## Zea mays ZEAMMB73_Zm00001d004960, 2-isopropylmalate synthase

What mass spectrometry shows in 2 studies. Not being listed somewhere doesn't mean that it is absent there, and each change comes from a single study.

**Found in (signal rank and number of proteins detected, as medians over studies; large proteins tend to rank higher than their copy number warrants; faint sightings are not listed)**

• leaf | rank 910 of 1500 (1 study)
• root | rank 1500 of 2200 (1 study)

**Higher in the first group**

• PEG osmotic stress vs control in sensitive line, in leaves of popcorn maize seedlings of the osmotic-sensitive inbred line 1877-3: 2.3x (n=3)